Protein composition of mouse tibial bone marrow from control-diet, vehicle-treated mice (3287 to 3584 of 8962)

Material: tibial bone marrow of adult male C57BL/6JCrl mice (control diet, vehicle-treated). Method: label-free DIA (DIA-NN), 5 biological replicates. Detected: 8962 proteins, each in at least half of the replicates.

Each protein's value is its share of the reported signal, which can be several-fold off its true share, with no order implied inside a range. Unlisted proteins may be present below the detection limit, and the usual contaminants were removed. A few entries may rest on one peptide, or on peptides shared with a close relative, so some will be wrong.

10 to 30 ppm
Alanyl-tRNA editing protein Aarsd1 (Aarsd1) [Q3THG9]; ATP-binding cassette sub-family D member 1 (Abcd1) [P48410]; 1-acylglycerol-3-phosphate O-acyltransferase ABHD5 (Abhd5) [Q9DBL9]; N-acyl-aliphatic-L-amino acid amidohydrolase (Acy1) [A0A0R4J050]; Acylphosphatase-2 (Acyp2) [P56375]; Adhesion G protein-coupled receptor G3 (Adgrg3) [Q8R0T6]; 2-aminoethanethiol dioxygenase (Ado) [A0AA74KTB8]; Afamin (Afm) [O89020]; A kinase anchor protein 13 (Akap13) [A0A140LJJ5]; RAC-beta serine/threonine-protein kinase (Akt2) [Q60823]; RNA demethylase ALKBH5 (Alkbh5) [Q3TSG4]; Anaphase-promoting complex subunit 1 (Anapc1) [P53995]; Anoctamin-6 (Ano6) [Q6P9J9]; Amine oxidase [copper-containing] 3 (Aoc3) [O70423]; Rho GTPase-activating protein 18 (Arhgap18) [Q8K0Q5].
Rho guanine nucleotide exchange factor 7 (Arhgef7) [Q9ES28]; ADP-ribosylation factor-like protein 6-interacting protein 6 (Arl6ip6) [Q8BH07]; Armadillo repeat-containing protein 8 (Armc8) [G3X920]; Damage-control phosphatase ARMT1 (Armt1) [A6H630]; Arf-GAP with SH3 domain, ANK repeat and PH domain-containing protein 1 (Asap1) [Q9QWY8]; Set1/Ash2 histone methyltransferase complex subunit ASH2 (Ash2l) [Q91X20]; Tether containing UBX domain for GLUT4 (Aspscr1) [Q8VBT9]; ATPase family, AAA domain containing 2B (Atad2b) [E9Q166]; ATPase family AAA domain-containing protein 5 (Atad5) [Q4QY64]; Sodium/potassium-transporting ATPase subunit beta-1 (Atp1b1) [P14094]; V-type proton ATPase subunit S1 (Atp6ap1) [Q9R1Q9]; V-type proton ATPase 116 kDa subunit a 1 (Atp6v0a1) [Q9Z1G4]; Ataxin-3 (Atxn3) [Q9CVD2]; Late secretory pathway protein AVL9 homolog (Avl9) [Q80U56]; Beta-1,4-galactosyltransferase 1 (B4galt1) [P15535].
BAG family molecular chaperone regulator 5 (Bag5) [Q8CI32]; Bcl-2 homologous antagonist/killer (Bak1) [O08734]; BSD domain-containing protein 1 (Bsdc1) [Q80Y55]; Butyrophilin-like protein 10 (Btnl10) [Q9JK39]; Caspase recruitment domain-containing protein 9 (Card9) [A2AIV8]; Caspase-6 (Casp6) [O08738]; Mitochondrial potassium channel (Ccdc51) [Q3URS9]; Copper chaperone for superoxide dismutase (Ccs) [Q9WU84]; CD1d1 antigen (Cd1d1) [A0A0R4J090]; Cyclin-dependent kinase 5 (Cdk5) [P49615]; Chromatin assembly factor 1 subunit B (Chaf1b) [Q9D0N7]; Cholesin (Chlsn) [Q9CXL3]; Charged multivesicular body protein 7 (Chmp7) [Q8R1T1]; Inhibitor of nuclear factor kappa-B kinase subunit alpha (Chuk) [Q60680]; Probable cytosolic iron-sulfur protein assembly protein CIAO1 (Ciao1) [Q99KN2].
CKLF-like MARVEL transmembrane domain-containing protein 6 (Cmtm6) [Q9CZ69]; CCR4-NOT transcription complex subunit 11 (Cnot11) [Q9CWN7]; Collagen alpha-2(XI) chain (Col11a2) [Q64739]; COMM domain-containing protein 3 (Commd3) [Q63829]; Catechol O-methyltransferase domain-containing protein 1 (Comtd1) [Q8BIG7]; COP9 signalosome complex subunit 7a (Cops7a) [Q9CZ04]; Rootletin (Crocc) [Q8CJ40]; Peroxisomal carnitine O-octanoyltransferase (Crot) [Q9DC50]; Cathepsin K (Ctsk) [P55097]; NADH-cytochrome b5 reductase 1 (Cyb5r1) [Q9DB73]; Cytochrome P450 20A1 (Cyp20a1) [Q8BKE6]; Cytohesin-interacting protein (Cytip) [Q91VY6]; Disheveled-associated activator of morphogenesis 1 (Daam1) [Q8BPM0]; DDB1- and CUL4-associated factor 8 (Dcaf8) [Q8N7N5]; L-xylulose reductase (Dcxr) [Q91X52].
DENN domain-containing protein 10 (Dennd10) [Q9D8N2]; DNA fragmentation factor subunit alpha (Dffa) [O54786]; Diacylglycerol kinase (Dgkz) [A2AHK0]; 7-dehydrocholesterol reductase (Dhcr7) [O88455]; ATP-dependent DNA/RNA helicase DHX36 (Dhx36) [Q8VHK9]; RNA helicase (Dhx38) [Q80X98]; Exosome complex exonuclease RRP44 (Dis3) [Q9CSH3]; DnaJ homolog subfamily A member 3, mitochondrial (Dnaja3) [Q99M87]; DnaJ homolog subfamily C member 5 (Dnajc5) [P60904]; Dolichol-phosphate mannosyltransferase subunit 3 (Dpm3) [Q9D1Q4]; Denticleless protein homolog (Dtl) [Q3TLR7]; Dymeclin (Dym) [Q8CHY3]; Dynein light chain Tctex-type 1 (Dynlt1) [P51807]; Enhancer of mRNA-decapping protein 3 (Edc3) [Q8K2D3]; Embryonic ectoderm development (Eed) [A0A5F8MPX8].
Elongation factor-like GTPase 1 (Efl1) [Q8C0D5]; Epidermal growth factor receptor (Egfr) [Q01279]; RNA polymerase II elongation factor ELL (Ell) [O08856]; Elongator complex protein 3 (Elp3) [Q9CZX0]; EMILIN-1 (Emilin1) [Q99K41]; Echinoderm microtubule-associated protein-like 4 (Eml4) [Q3UMY5]; Glutamyl aminopeptidase (Enpep) [P16406]; 3'-5' exoribonuclease 1 (Eri1) [Q7TMF2]; ESF1 homolog (Esf1) [Q3V1V3]; Exocyst complex component 1 (Exoc1) [Q8R3S6]; FAS-associated death domain protein (Fadd) [Q61160]; Oxaloacetate tautomerase FAHD1, mitochondrial (Fahd1) [Q8R0F8]; Protein FAM32A (Fam32a) [Q9CR80]; Fc receptor-like A (Fcrla) [Q920A9]; FYVE, RhoGEF and PH domain-containing protein 3 (Fgd3) [O88842].
Four and a half LIM domains protein 3 (Fhl3) [Q9R059]; Friend leukemia integration 1 transcription factor (Fli1) [P26323]; Flavin-containing monooxygenase 1 (Fmo1) [P50285]; Forkhead box protein K1 (Foxk1) [P42128]; FMR1 autosomal homolog 2 (Fxr2) [A0A991EKZ2]; FXYD domain-containing ion transport regulator 5 (Fxyd5) [P97808]; Polypeptide N-acetylgalactosaminyltransferase 2 (Galnt2) [Q6PB93]; Transcriptional repressor p66 alpha (Gatad2a) [Q8CHY6]; Golgi-specific brefeldin A-resistance guanine nucleotide exchange factor 1 (Gbf1) [Q6DFZ1]; Guanylate-binding protein 3 (Gbp3) [Q61107]; GTP cyclohydrolase 1 (Gch1) [Q05915]; Gem-associated protein 5 (Gemin5) [Q8BX17]; GRB10-interacting GYF protein 2 (Gigyf2) [Q6Y7W8]; DNA replication complex GINS protein PSF3 (Gins3) [Q9CY94]; Alpha-galactosidase A (Gla) [P51569].
Golgin subfamily A member 2 (Golga2) [Q921M4]; Golgin B1 (Golgb1) [E9PVZ8]; Golgi SNAP receptor complex member 2 (Gosr2) [O35166]; G patch domain-containing protein 4 (Gpatch4) [Q3TFK5]; Progranulin (Grn) [P28798]; Glycogen synthase kinase-3 beta (Gsk3b) [E9QAQ5]; Histone H1t (H1-6) [Q07133]; HEAT repeat-containing protein 3 (Heatr3) [Q8BQM4]; E3 ubiquitin-protein ligase HECTD3 (Hectd3) [Q3U487]; Protein-cysteine N-palmitoyltransferase HHAT-like protein (Hhatl) [Q9D1G3]; Hepatic leukemia factor (Hlf/Dbp) [Q8BW74]; Histamine N-methyltransferase (Hnmt) [Q91VF2]; Homer protein homolog 3 (Homer3) [Q99JP6]; (3R)-3-hydroxyacyl-CoA dehydrogenase (Hsd17b8) [P50171]; Alpha-L-iduronidase (Idua) [P48441].
Interleukin 36G (Il36g) [Q3U0P4]; U3 small nucleolar ribonucleoprotein protein IMP4 (Imp4) [Q8VHZ7]; Phosphatidylinositide phosphatase SAC2 (Inpp5f) [Q8CDA1]; Integrator complex subunit 12 (Ints12) [Q9D168]; Importin-11 (Ipo11) [Q8K2V6]; Importin-4 (Ipo4) [Q8VI75]; Immunity-related GTPase family M protein 1 (Irgm1) [Q60766]; Iron-sulfur cluster assembly 2 homolog, mitochondrial (Isca2) [Q9DCB8]; Inter-alpha-trypsin inhibitor heavy chain H1 (Itih1) [Q61702]; Inositol-tetrakisphosphate 1-kinase (Itpk1) [Q8BYN3]; Inositol 1,4,5-trisphosphate-gated calcium channel ITPR1 (Itpr1) [P11881]; Immunoglobulin J chain (Jchain) [P01592]; Junctophilin-1 (Jph1) [Q9ET80]; Lysine-specific demethylase 3B (Kdm3b) [Q6ZPY7]; Kinesin family member 13B (Kif13b) [A0A286YCV9].
Kinesin-like protein KIF22 (Kif22) [Q3V300]; Mast/stem cell growth factor receptor Kit (Kit) [P05532]; Kinesin light chain (Klc1) [A0A5F8MPZ2]; Kelch-like protein 41 (Klhl41) [A2AUC9]; Histone-lysine N-methyltransferase 2D (Kmt2d) [Q6PDK2]; Kinetochore-associated protein 1 (Kntc1) [Q8C3Y4]; Laminin, gamma 1 (Lamc1) [F8VQJ3]; Glutathione S-transferase LANCL1 (Lancl1) [O89112]; Leucine-rich repeat flightless-interacting protein 2 (Lrrfip2) [A0A1L1SSC0]; Leucine-rich repeat and WD repeat-containing protein 1 (LRWD1) [Q8BUI3]; Lymphocyte antigen 6D (Ly6d) [P35459]; Mitotic spindle assembly checkpoint protein MAD1 (Mad1l1) [Q9WTX8]; Alpha-mannosidase 2C1 (Man2c1) [Q91W89]; non-specific serine/threonine protein kinase (Map4k4) [A0A0A6YW53]; Magnesium-dependent phosphatase 1 (Mdp1) [Q9D967].
Methionine aminopeptidase 1 (Metap1) [Q8BP48]; Maltase-glucoamylase (Mgam) [A0A571BF69]; MIA SH3 domain ER export factor 3 (Mia3) [A0A0R4J2D3]; Matrix metalloproteinase-25 (Mmp25) [Q3U435]; Methylmalonyl-CoA mutase, mitochondrial (Mmut) [P16332]; Mannose-6-phosphate isomerase (Mpi) [Q924M7]; Large ribosomal subunit protein uL2m (Mrpl2) [Q9D773]; Large ribosomal subunit protein mL62 (Mrpl58) [Q8R035]; Small ribosomal subunit protein mS27 (Mrps27) [Q8BK72]; Small ribosomal subunit protein mS35 (Mrps35) [Q8BJZ4]; phosphatidylinositol-3,5-bisphosphate 3-phosphatase (Mtmr3) [B1ATD5]; Major urinary protein 20 (Mup20) [Q5FW60]; Myosin-10 (Myh10) [Q61879]; Unconventional myosin-IXa (Myo9a) [Q8C170]; N-alpha-acetyltransferase 25, NatB auxiliary subunit (Naa25) [Q8BWZ3].
N-acetylated-alpha-linked acidic dipeptidase 2 (Naalad2) [Q9CZR2]; NEDD8-activating enzyme E1 regulatory subunit (Nae1) [Q8VBW6]; Neural cell adhesion molecule 1 (Ncam1) [E9QB01]; Condensin-2 complex subunit G2 (Ncapg2) [Q6DFV1]; Nck-associated protein 1 (Nckap1) [P28660]; Protein NDRG3 (Ndrg3) [Q9QYF9]; E3 ubiquitin-protein ligase NEDD4-like (Nedd4l) [Q8CFI0]; Negative elongation factor B (Nelfb) [A0A5H1ZRL3]; Cysteine desulfurase (Nfs1) [Q9Z1J3]; Peptide-N(4)-(N-acetyl-beta-glucosaminyl)asparagine amidase (Ngly1) [Q9JI78]; Nucleoside diphosphate kinase 3 (Nme3) [Q9WV85]; Nucleolar protein 16 (Nop16) [Q9CPT5]; N-terminal Xaa-Pro-Lys N-methyltransferase 1 (Ntmt1) [Q8R2U4]; U8 snoRNA-decapping enzyme (Nudt16) [Q6P3D0]; Nucleoporin Nup37 (Nup37) [Q9CWU9].
Nuclear valosin-containing protein-like (Nvl) [Q9DBY8]; ADP-ribose glycohydrolase OARD1 (Oard1) [Q8R5F3]; Origin recognition complex subunit 6 (Orc6) [Q9WUJ8]; Oxysterol-binding protein-related protein 11 (Osbpl11) [Q8CI95]; N(6)-L-threonylcarbamoyladenine synthase (Osgep) [A0A0R4J1Y3]; Bifunctional 3'-phosphoadenosine 5'-phosphosulfate synthase 1 (Papss1) [Q60967]; Pre-B-cell leukemia transcription factor-interacting protein 1 (Pbxip1) [Q3TVI8]; 4a-hydroxytetrahydrobiopterin dehydratase (Pcbd2) [A0A0R4J1R7]; Retinal rod rhodopsin-sensitive cGMP 3',5'-cyclic phosphodiesterase subunit delta (Pde6d) [O55057]; Serine/threonine-protein phosphatase PGAM5, mitochondrial (Pgam5) [Q8BX10]; Glucose 1,6-bisphosphate synthase (Pgm2l1) [Q8CAA7]; PHD finger protein 3 (Phf3) [B2RQG2]; Peptidase inhibitor 16 (Pi16) [Q9ET66]; PIH1 domain-containing protein 1 (Pih1d1) [Q9CQJ2]; 1-phosphatidylinositol 3-phosphate 5-kinase (Pikfyve) [Q9Z1T6].
Phosphatidylinositol 5-phosphate 4-kinase type-2 beta (Pip4k2b) [Q80XI4]; Phosphatidylinositol 5-phosphate 4-kinase type-2 gamma (Pip4k2c) [Q91XU3]; Phospholipase A and acyltransferase 3 (Plaat3) [Q8R3U1]; Pleckstrin homology domain-containing family F member 2 (Plekhf2) [Q91WB4]; DNA polymerase delta subunit 3 (Pold3) [Q9EQ28]; DNA-directed RNA polymerases I and III subunit RPAC1 (Polr1c) [P52432]; Peptidyl-prolyl cis-trans isomerase-like 4 (Ppil4) [Q9CXG3]; Serine/threonine-protein kinase D2 (Prkd2) [Q8BZ03]; Phosphoribosyl pyrophosphate synthase-associated protein 2 (Prpsap2) [Q8R574]; Protein PRRC2A (Prrc2a) [Q7TSC1]; Inactive tyrosine-protein kinase 7 (Ptk7) [Q8BKG3]; Protein tyrosine phosphatase receptor type C-associated protein (Ptprcap) [Q64697]; RAB3 GTPase activating protein subunit 2 (Rab3gap2) [A0A0A6YWM5]; Ras-related protein Rab-43 (Rab43) [Q8CG50]; Ras-related protein Rab-4B (Rab4b) [Q91ZR1].
Rac GTPase-activating protein 1 (Racgap1) [Q9WVM1]; Serine hydrolase RBBP9 (Rbbp9) [O88851]; Retinoblastoma-like protein 1 (Rbl1) [Q64701]; RNA binding motif protein 6 (Rbm6) [S4R1W5]; Retinol dehydrogenase 11 (Rdh11) [Q9QYF1]; N-acylglucosamine 2-epimerase (Renbp) [P82343]; Chaperone Ric-8A (Ric8a) [Q3TIR3]; RRP12-like protein (Rrp12) [Q6P5B0]; S-adenosylmethionine-dependent nucleotide dehydratase RSAD2 (Rsad2) [Q8CBB9]; Ryanodine receptor 1 (Ryr1) [E9PZQ0]; Sacsin (Sacs) [Q9JLC8]; Sterile alpha motif domain containing 9-like (Samd9l) [E9PX59]; Secernin-3 (Scrn3) [Q3TMH2]; Serine dehydratase-like (Sdsl) [Q8R238]; Protein SEC13 homolog (Sec13) [Q9D1M0].
Semaphorin-4A (Sema4a) [Q62178]; Serine protease inhibitor A3M (Serpina3m) [Q03734]; Pigment epithelium-derived factor (Serpinf1) [P97298]; Splicing factor 3B subunit 4 (Sf3b4) [Q8QZY9]; NAD-dependent protein deacetylase sirtuin-2 (Sirt2) [Q8VDQ8]; Electrogenic aspartate/glutamate antiporter SLC25A13, mitochondrial (Slc25a13) [Q9QXX4]; Mitochondrial glutathione transporter SLC25A40 (Slc25a40) [Q8BGP6]; Large neutral amino acids transporter small subunit 2 (Slc7a8) [Q9QXW9]; Mothers against decapentaplegic homolog 2 (Smad2) [Q62432]; Structural maintenance of chromosomes protein 5 (Smc5) [Q8CG46]; Telomerase-binding protein EST1A (Smg6) [P61406]; U4/U6.U5 small nuclear ribonucleoprotein 27 kDa protein (Snrnp27) [Q8K194]; Sterol O-acyltransferase 1 (Soat1) [Q61263]; Sphingosine kinase 1 (Sphk1) [Q8CI15]; Serine palmitoyltransferase 2 (Sptlc2) [P97363].
Proto-oncogene tyrosine-protein kinase Src (Src) [P05480]; Translocon-associated protein subunit gamma (Ssr3) [Q9DCF9]; Stabilin-2 (Stab2) [Q8R4U0]; StAR-related lipid transfer protein 5 (Stard5) [Q9EPQ7]; Signal transducer and activator of transcription 5B (Stat5b) [P42232]; Serine/threonine-protein kinase 17B (Stk17b) [Q8BG48]; Striatin-interacting protein 1 (Strip1) [Q8C079]; Steryl-sulfatase (Sts) [P50427]; Syntaxin-8 (Stx8) [O88983]; Synapse-associated protein 1 (Syap1) [Q9D5V6]; phosphoinositide 5-phosphatase (Synj1) [D3Z656]; TBC1 domain family member 10B (Tbc1d10b) [Q8BHL3]; TBC1 domain family member 13 (Tbc1d13) [Q8R3D1]; TBC1 domain family member 17 (Tbc1d17) [Q8BYH7]; Tubulin-specific chaperone E (Tbce) [Q8CIV8].
Transducin beta-like protein 3 (Tbl3) [Q8C4J7]; T-complex protein 11-like protein 2 (Tcp11l2) [Q8K1H7]; Telomeric repeat-binding factor 2 (Terf2) [O35144]; THAP domain-containing protein 11 (Thap11) [Q9JJD0]; THO complex subunit 6 homolog (Thoc6) [Q5U4D9]; TRAF-interacting protein with FHA domain-containing protein A (Tifa) [Q793I8]; Mitochondrial import inner membrane translocase subunit Tim23 (Timm23) [Q9WTQ8]; Transmembrane protein 186 (Tmem186) [Q9CR76]; Sigma intracellular receptor 2 (Tmem97) [Q8VD00]; Tenascin (Tnc) [Q80YX1]; 182 kDa tankyrase-1-binding protein (Tnks1bp1) [P58871]; Tensin 3 (Tns3) [A0A5F8MP98]; TOX high mobility group box family member 4 (Tox4) [Q8BU11]; Protein-tyrosine sulfotransferase 2 (Tpst2) [O88856]; Trafficking protein particle complex subunit 4 (Trappc4) [Q9ES56].
tRNA methyltransferase 10 homolog C (Trmt10c) [Q3UFY8]; tRNA (uracil-5-)-methyltransferase homolog A (Trmt2a) [Q8BNV1]; Tumor protein p53-inducible protein 11 (Trp53i11) [Q4QQM4]; Translocator protein (Tspo) [P50637]; Tetratricopeptide repeat protein 38 (Ttc38) [A3KMP2]; Ubiquitin-associated and SH3 domain-containing protein A (Ubash3a) [Q3V3E1]; Ubiquitin-conjugating enzyme E2 G2 (Ube2g2) [P60605]; Ubiquitin-conjugating enzyme E2J 1 (Ube2j1) [F6SPK0]; Ubiquilin-2 (Ubqln2) [Q9QZM0]; E3 UFM1-protein ligase 1 (Ufl1) [Q8CCJ3]; Vesicle transport protein USE1 (Use1) [Q9CQ56]; Vitamin K epoxide reductase complex subunit 1-like protein 1 (Vkorc1l1) [Q6TEK5]; Intermembrane lipid transfer protein VPS13A (Vps13a) [Q5H8C4]; Vacuolar protein sorting-associated protein 41 homolog (Vps41) [Q5KU39]; Vacuolar protein sorting-associated protein 4A (Vps4a) [Q8VEJ9].
Vacuolar protein sorting-associated protein 51 homolog (Vps51) [Q3UVL4]; WD repeat-containing protein 18 (Wdr18) [Q4VBE8]; WD repeat-containing protein 44 (Wdr44) [Q6NVE8]; WD repeat-containing protein 48 (Wdr48) [Q8BH57]; WD repeat-containing protein 55 (Wdr55) [Q9CX97]; WD repeat-containing protein 76 (Wdr76) [A6PWY4]; Exportin-T (Xpot) [A0A1W2P7Q6]; Protein YIPF3 (Yipf3) [Q3UDR8]; YTH domain-containing family protein 1 (Ythdf1) [P59326]; Transcriptional regulator Kaiso (Zbtb33) [Q8BN78]; Zinc finger CCCH domain-containing protein 18 (Zc3h18) [Q0P678]; Abscission/NoCut checkpoint regulator (Zfyve19) [Q9DAZ9]; Centromere/kinetochore protein zw10 homolog (Zw10) [O54692].